**Senp1, SUMO specific peptidase 1 in Rattus norvegicus**

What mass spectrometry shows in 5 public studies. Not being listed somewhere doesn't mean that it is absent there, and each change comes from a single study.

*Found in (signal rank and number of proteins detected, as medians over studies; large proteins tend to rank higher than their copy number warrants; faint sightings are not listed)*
  R28 cells | rank 2400 of 4200 (1 study)
  INS-1E cells | rank 4600 of 10000 (1 study)
  glomerulus | rank 3700 of 6200 (1 study)
  heart primordium | rank 4300 of 7200 (1 study)
  bone marrow mesenchymal stromal cells | rank 4400 of 7300 (1 study)

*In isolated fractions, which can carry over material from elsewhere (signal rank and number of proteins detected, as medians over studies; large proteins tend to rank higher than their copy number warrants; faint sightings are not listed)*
  INS-1E cells, nucleus | rank 820 of 9300 (1 study)

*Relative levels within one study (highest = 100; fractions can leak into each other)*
  fractions of INS-1E cells: nucleus 100, whole 5, cytoplasm 1, membranes 1

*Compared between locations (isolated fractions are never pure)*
  cytoplasm vs total lysate — Rattus norvegicus INS-1E cells — 7.5-fold lower (n=3)
  membrane fraction vs total lysate — Rattus norvegicus INS-1E cells — 20-fold lower (n=3)
  nucleus vs total lysate — Rattus norvegicus INS-1E cells — 17-fold higher (n=3)